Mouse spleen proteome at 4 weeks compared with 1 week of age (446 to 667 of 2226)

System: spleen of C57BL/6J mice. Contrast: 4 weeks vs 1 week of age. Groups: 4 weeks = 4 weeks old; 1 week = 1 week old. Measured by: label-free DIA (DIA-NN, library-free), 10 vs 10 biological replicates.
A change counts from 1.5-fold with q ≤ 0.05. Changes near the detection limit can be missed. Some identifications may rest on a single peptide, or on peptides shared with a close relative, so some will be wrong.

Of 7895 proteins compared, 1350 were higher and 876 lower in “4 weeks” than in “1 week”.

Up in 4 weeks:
gene_name	description	fold_change	same_direction_in
Acsf2	Medium-chain acyl-CoA ligase ACSF2, mitochondrial	3.1-fold	10/10
Calhm6	Calcium homeostasis modulator protein 6	3.1-fold	10/10
Ighv3-6	Ig heavy chain V region 3-6	3.1-fold	10/10
Shtn1	Shootin-1	3.1-fold	10/10
Ablim1	Actin-binding LIM protein 1	3.1-fold	10/10
Trp53i11	Tumor protein p53-inducible protein 11	3.1-fold	10/10
Ifi205a	Interferon-activable protein 205-A	3.1-fold	10/10
Capg	Macrophage-capping protein	3.1-fold	10/10
Lcp1	Plastin-2	3.1-fold	10/10
Carmil2	Capping protein, Arp2/3 and myosin-I linker protein 2	3-fold	9/10
Etv3	ETS translocation variant 3	3-fold	10/10
Ripor2	Rho family-interacting cell polarization regulator 2	3-fold	10/10
Gc	Vitamin D-binding protein	3-fold	10/10
Pik3ap1	Phosphoinositide 3-kinase adapter protein 1	3-fold	10/10
Hcls1	Hematopoietic lineage cell-specific protein	3-fold	10/10
Cp	Ceruloplasmin	3-fold	10/10
Themis2	Protein THEMIS2	3-fold	10/10
Gimap1	GTPase IMAP family member 1	3-fold	10/10
Angpt1	Angiopoietin-1	3-fold	10/10
Gpsm3	G-protein-signaling modulator 3	3-fold	10/10
Pcp4l1	Purkinje cell protein 4-like protein 1	3-fold	10/10
Myl4	Myosin light chain 4	3-fold	10/10
Asah1	Acid ceramidase	3-fold	10/10
Wdfy4	WD repeat- and FYVE domain-containing protein 4	3-fold	10/10
Dock2	Dedicator of cytokinesis protein 2	3-fold	10/10
Cd5l	CD5 antigen-like	2.9-fold	10/10
Cd200	OX-2 membrane glycoprotein	2.9-fold	10/10
Tmcc1	Transmembrane and coiled-coil domains protein 1	2.9-fold	10/10
Tmem232	Transmembrane protein 232	2.9-fold	10/10
Arhgap30	Rho GTPase-activating protein 30	2.9-fold	10/10
Cyfip2	Cytoplasmic FMR1-interacting protein 2	2.9-fold	10/10
Cd5	T-cell surface glycoprotein CD5	2.9-fold	10/10
Ikzf3	Zinc finger protein Aiolos	2.9-fold	10/10
Bpgm	Bisphosphoglycerate mutase	2.9-fold	10/10
Ly75	Lymphocyte antigen 75	2.9-fold	10/10
Siglec1	Sialoadhesin	2.9-fold	10/10
Ctss	Cathepsin S	2.9-fold	10/10
Plekha2	Pleckstrin homology domain-containing family A member 2	2.9-fold	10/10
Sp110	Sp110 nuclear body protein	2.9-fold	10/10
Ca3	Carbonic anhydrase 3	2.9-fold	9/10
Scd1	Acyl-CoA desaturase 1	2.9-fold	7/7
Ifi204	Interferon-activable protein 204	2.9-fold	10/10
Trex1	Three-prime repair exonuclease 1	2.9-fold	10/10
Olfml2a	Olfactomedin-like protein 2A	2.9-fold	10/10
Gimap5	GTPase IMAP family member 5	2.9-fold	10/10
Caskin1	Caskin-1	2.9-fold	5/5
Fmnl1	Formin-like protein 1	2.9-fold	10/10
Slc28a2	Sodium/nucleoside cotransporter 2	2.9-fold	10/10
Irf5	Interferon regulatory factor 5	2.9-fold	10/10
Ak1	Adenylate kinase isoenzyme 1	2.8-fold	10/10
Psmb10	Proteasome subunit beta type-10	2.8-fold	10/10
Prg3	Proteoglycan 3	2.8-fold	10/10
Arhgap31	Rho GTPase-activating protein 31	2.8-fold	10/10
Mical1	[F-actin]-monooxygenase MICAL1	2.8-fold	10/10
Ptpn6	Tyrosine-protein phosphatase non-receptor type 6	2.8-fold	10/10
Cybc1	Cytochrome b-245 chaperone 1	2.8-fold	10/10
Rfx5	DNA-binding protein Rfx5	2.8-fold	10/10
Prg2	Bone marrow proteoglycan	2.8-fold	10/10
Ssh2	Protein phosphatase Slingshot homolog 2	2.8-fold	8/8
Alb	Albumin	2.8-fold	10/10
Bin1	Myc box-dependent-interacting protein 1	2.8-fold	10/10
Myo1e	Unconventional myosin-Ie	2.8-fold	10/10
Cnp	2',3'-cyclic-nucleotide 3'-phosphodiesterase	2.8-fold	10/10
Fgg	Fibrinogen gamma chain	2.8-fold	10/10
Tbc1d1	TBC1 domain family member 1	2.8-fold	10/10
Arhgap15	Rho GTPase-activating protein 15	2.8-fold	10/10
Tapbpl	Tapasin-related protein	2.8-fold	10/10
Sh3bgrl3	SH3 domain-binding glutamic acid-rich-like protein 3	2.8-fold	10/10
Irag2	Inositol 1,4,5-triphosphate receptor associated 2	2.8-fold	10/10
Mfge8	Lactadherin	2.8-fold	10/10
B2m	Beta-2-microglobulin	2.8-fold	10/10
Tnik	Traf2 and NCK-interacting protein kinase	2.8-fold	10/10
Ppbp	Chemokine subfamily B Cys-X-Cys	2.8-fold	10/10
Abcg3	ATP-binding cassette sub-family G member 3	2.7-fold	10/10
Cmah	Cytidine monophosphate-N-acetylneuraminic acid hydroxylase	2.7-fold	10/10
Nedd9	Enhancer of filamentation 1	2.7-fold	10/10
Nfatc2	Nuclear factor of activated T-cells, cytoplasmic 2	2.7-fold	10/10
Pde1b	Dual specificity calcium/calmodulin-dependent 3',5'-cyclic nucleotide phosphodiesterase 1B	2.7-fold	10/10
Card11	Caspase recruitment domain-containing protein 11	2.7-fold	10/10
Dnaaf4	Dynein axonemal assembly factor 4	2.7-fold	10/10
Rgs3	Regulator of G-protein signaling 3	2.7-fold	10/10
Igkv10-95	Immunoglobulin kappa variable 10-95	2.7-fold	10/10
Ighv5-16	Immunoglobulin heavy variable 5-16	2.7-fold	10/10
Fgb	Fibrinogen beta chain	2.7-fold	10/10
Igkv10-96	Immunoglobulin kappa variable 10-96	2.7-fold	10/10
Septin6	Septin-6	2.7-fold	10/10
Inpp4b	Type II inositol 3,4-bisphosphate 4-phosphatase	2.7-fold	10/10
Stk17b	Serine/threonine-protein kinase 17B	2.7-fold	10/10
Cd72	B-cell differentiation antigen CD72	2.7-fold	10/10
Hspa1a	Heat shock 70 kDa protein 1A	2.7-fold	10/10
Itgal	Integrin alpha-L	2.7-fold	10/10
Pitpnm1	Membrane-associated phosphatidylinositol transfer protein 1	2.7-fold	10/10
Susd2	Sushi domain-containing protein 2	2.7-fold	10/10
Anpep	Aminopeptidase N	2.7-fold	10/10
Dennd1c	DENN domain-containing protein 1C	2.7-fold	10/10
Hsd17b11	Estradiol 17-beta-dehydrogenase 11	2.7-fold	10/10
Sell	L-selectin	2.7-fold	10/10
Mtatp8	ATP synthase F(0) complex subunit 8	2.7-fold	10/10
Tfeb	Transcription factor EB	2.7-fold	10/10
Tk2	Thymidine kinase 2, mitochondrial	2.7-fold	10/10
Ppm1h	Protein phosphatase 1H	2.7-fold	10/10
Fbxl8	F-box/LRR-repeat protein 8	2.7-fold	10/10
Limd2	LIM domain-containing protein 2	2.7-fold	10/10
Slc12a5	Solute carrier family 12 member 5	2.7-fold	7/7
Tmem176a	Transmembrane protein 176A	2.7-fold	6/6
Lat	Linker for activation of T-cells family member 1	2.7-fold	10/10
Znf22	Zinc finger protein 22	2.7-fold	10/10
Ephb6	Ephrin type-B receptor 6	2.7-fold	9/9
Igkv3-7	Immunoglobulin kappa variable 3-7	2.7-fold	10/10
Gimap4	GTPase IMAP family member 4	2.6-fold	10/10
Abca9	ATP-binding cassette sub-family A member 9	2.6-fold	10/10

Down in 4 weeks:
gene	name	fold_change	same_direction_in
Fancd2	Fanconi anemia group D2 protein homolog	2.3-fold	10/10
Uros	Uroporphyrinogen-III synthase	2.3-fold	10/10
Gmnn	Geminin	2.3-fold	9/9
Plek2	Pleckstrin-2	2.3-fold	6/6
Gtse1	G2 and S phase-expressed protein 1	2.3-fold	3/3
DSCC1	Sister chromatid cohesion protein DCC1	2.3-fold	10/10
Cenph	Centromere protein H	2.3-fold	10/10
Alcam	CD166 antigen	2.3-fold	10/10
Samd14	Sterile alpha motif domain-containing protein 14	2.3-fold	2/2
Ighg3	Immunoglobulin heavy constant gamma 3	2.3-fold	8/8
Ncaph	Condensin complex subunit 2	2.3-fold	10/10
Hmgb3	High mobility group protein B3	2.3-fold	10/10
Slc11a2	Natural resistance-associated macrophage protein 2	2.3-fold	10/10
Nt5dc2	5'-nucleotidase domain-containing 2	2.3-fold	10/10
Islr	Immunoglobulin superfamily containing leucine-rich repeat protein	2.3-fold	9/10
LRWD1	Leucine-rich repeat and WD repeat-containing protein 1	2.3-fold	10/10
Slc25a21	Mitochondrial 2-oxodicarboxylate carrier	2.3-fold	10/10
Zwilch	Protein zwilch homolog	2.2-fold	10/10
Sipa1l3	Signal-induced proliferation-associated 1-like protein 3	2.2-fold	9/9
Elane	Neutrophil elastase	2.2-fold	10/10
Prtn3	Myeloblastin	2.2-fold	10/10
Ncaph2	Condensin-2 complex subunit H2	2.2-fold	10/10
Timm17a	Mitochondrial import inner membrane translocase subunit Tim17-A	2.2-fold	9/9
Atad5	ATPase family AAA domain-containing protein 5	2.2-fold	10/10
Ube2s	Ubiquitin-conjugating enzyme E2 S	2.2-fold	10/10
St3gal5	Lactosylceramide alpha-2,3-sialyltransferase	2.2-fold	6/6
Crybg1	Crystallin beta-gamma domain-containing 1	2.2-fold	9/9
Cpox	Oxygen-dependent coproporphyrinogen-III oxidase, mitochondrial	2.2-fold	10/10
Kpna2	Importin subunit alpha-1	2.2-fold	10/10
Slc29a1	Equilibrative nucleoside transporter 1	2.2-fold	10/10
Kifc1	Kinesin-like protein KIFC1	2.2-fold	10/10
Ncapg	Non-SMC condensin I complex, subunit G	2.2-fold	10/10
Klf4	Krueppel-like factor 4	2.2-fold	7/7
Pabpc4	Polyadenylate-binding protein	2.2-fold	10/10
Aqp1	Aquaporin-1	2.2-fold	10/10
Tmub2	Transmembrane and ubiquitin-like domain-containing protein 2	2.2-fold	9/10
Rbl1	Retinoblastoma-like protein 1	2.2-fold	10/10
Ldb1	LIM domain-binding protein 1	2.2-fold	10/10
Aplp2	Amyloid beta precursor like protein 2	2.2-fold	5/5
Znf219	Zinc finger protein 219	2.2-fold	9/9
Chek1	Serine/threonine-protein kinase Chk1	2.2-fold	10/10
Smc4	Structural maintenance of chromosomes protein 4	2.2-fold	10/10
Mcm2	DNA replication licensing factor MCM2	2.2-fold	10/10
Pole4	DNA polymerase epsilon subunit 4	2.2-fold	9/9
Fads1	Acyl-CoA (8-3)-desaturase	2.2-fold	10/10
Pola2	DNA polymerase alpha subunit B	2.2-fold	10/10
Asf1a	Histone chaperone ASF1A	2.2-fold	10/10
Kif22	Kinesin-like protein KIF22	2.2-fold	10/10
Mcm5	DNA replication licensing factor MCM5	2.2-fold	10/10
Q8VCE4	Uncharacterized protein C9orf40 homolog	2.2-fold	10/10
Tfdp1	Transcription factor Dp-1	2.2-fold	10/10
Selenon	Selenoprotein N	2.2-fold	2/2
Mcm3	DNA replication licensing factor MCM3	2.2-fold	10/10
Mcm6	DNA replication licensing factor MCM6	2.2-fold	10/10
Abcb10	ATP-binding cassette sub-family B member 10, mitochondrial	2.2-fold	10/10
Pklr	Pyruvate kinase PKLR	2.2-fold	10/10
Brca1	Breast cancer type 1 susceptibility protein homolog	2.2-fold	8/8
Mier3	Mesoderm induction early response protein 3	2.2-fold	10/10
Gins3	DNA replication complex GINS protein PSF3	2.1-fold	10/10
Garem1	GRB2-associated and regulator of MAPK protein	2.1-fold	2/2
Dck	Deoxycytidine kinase	2.1-fold	10/10
Serinc3	Serine incorporator 3	2.1-fold	10/10
Rlig1	RNA ligase 1	2.1-fold	10/10
Anln	Anillin	2.1-fold	10/10
Pola1	DNA polymerase alpha catalytic subunit	2.1-fold	10/10
Ssna1	Microtubule nucleation factor SSNA1	2.1-fold	10/10
Xk	Endoplasmic reticulum membrane adapter protein XK	2.1-fold	10/10
Ngfr	Tumor necrosis factor receptor superfamily member 16	2.1-fold	10/10
Aurka	Aurora kinase A	2.1-fold	10/10
Ssx2ip	Afadin- and alpha-actinin-binding protein	2.1-fold	6/6
Ighg2b	Immunoglobulin heavy constant gamma 2B	2.1-fold	10/10
Kif21b	Kinesin-like protein KIF21B	2.1-fold	8/8
Pask	PAS domain-containing serine/threonine-protein kinase	2.1-fold	9/9
Mkrn2	E3 ubiquitin-protein ligase makorin-2	2.1-fold	3/3
Kntc1	Kinetochore-associated protein 1	2.1-fold	10/10
Dtymk	Thymidylate kinase	2.1-fold	10/10
Smc2	Structural maintenance of chromosomes protein 2	2.1-fold	10/10
Ncapd3	Condensin-2 complex subunit D3	2.1-fold	10/10
Pmf1	Polyamine-modulated factor 1	2.1-fold	10/10
Mms22l	Protein MMS22-like	2.1-fold	6/7
Col12a1	Collagen alpha-1(XII) chain	2.1-fold	10/10
Mcm7	DNA replication licensing factor MCM7	2.1-fold	10/10
Usp1	Ubiquitin carboxyl-terminal hydrolase 1	2.1-fold	10/10
Wipi1	WD repeat domain phosphoinositide-interacting protein 1	2.1-fold	7/7
P3h2	Prolyl 3-hydroxylase 2	2.1-fold	10/10
Kctd14	Potassium channel tetramerisation domain-containing 14	2.1-fold	9/9
E2f4	Transcription factor E2F4	2.1-fold	10/10
Abcg2	Broad substrate specificity ATP-binding cassette transporter ABCG2	2.1-fold	10/10
Rbm3	RNA-binding protein 3	2.1-fold	10/10
Paip2	Polyadenylate-binding protein-interacting protein 2	2.1-fold	10/10
Fn3k	Fructosamine-3-kinase	2.1-fold	9/9
Ssbp2	Single-stranded DNA-binding protein 2	2.1-fold	10/10
Chaf1a	Chromatin assembly factor 1 subunit A	2.1-fold	10/10
Dhrs13	Dehydrogenase/reductase SDR family member 13	2.1-fold	7/8
Gins4	DNA replication complex GINS protein SLD5	2.1-fold	10/10
Mcm4	DNA replication licensing factor MCM4	2.1-fold	10/10
Ppox	Protoporphyrinogen oxidase	2.1-fold	10/10
Tlcd1	TLC domain-containing protein 1	2.1-fold	4/5
Sarg	Specifically androgen-regulated gene protein	2.1-fold	2/2
Specc1	Cytospin-B	2.1-fold	10/10
Pbk	Lymphokine-activated killer T-cell-originated protein kinase	2.1-fold	10/10
Ndst2	Bifunctional heparan sulfate N-deacetylase/N-sulfotransferase 2	2.1-fold	10/10
Gmpr	GMP reductase 1	2.1-fold	10/10
Hells	Lymphocyte-specific helicase	2.1-fold	10/10
Mpst	3-mercaptopyruvate sulfurtransferase	2.1-fold	10/10
Serpinb12	Serpin B12	2.1-fold	6/6
Ranbp10	Ran-binding protein 10	2.1-fold	10/10
Efemp2	EGF-containing fibulin-like extracellular matrix protein 2	2.1-fold	10/10
Stambpl1	AMSH-like protease	2.1-fold	10/10
Ubac1	Ubiquitin-associated domain-containing protein 1	2.1-fold	10/10
Nsd2	Histone-lysine N-methyltransferase NSD2	2.1-fold	10/10